Title: F3H9.20 protein (At1g28140), Arabidopsis thaliana [AT1G28140]

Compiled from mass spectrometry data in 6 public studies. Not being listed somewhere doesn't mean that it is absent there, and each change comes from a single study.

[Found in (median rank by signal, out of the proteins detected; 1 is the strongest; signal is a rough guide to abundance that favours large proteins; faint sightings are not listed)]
* shoot	no. 2100 of 3700 (1 study)
* leaf	no. 1900 of 2900 (2 studies, 1700 to 2100)
* seedling	no. 3000 of 4500 (2 studies, 2700 to 3200)
* whole plant	no. 6000 of 10000 (1 study)

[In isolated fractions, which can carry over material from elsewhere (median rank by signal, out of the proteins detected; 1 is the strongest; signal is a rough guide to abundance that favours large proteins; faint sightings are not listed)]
* shoot, thylakoids	no. 370 of 2600 (1 study)

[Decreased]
* proUBQ10::sfGFP-MfnG (OMY-producing) vs wild type [shoots of 14-day-old Arabidopsis thaliana seedlings grown on MS Gelzan plates]: 1.8× (n=3)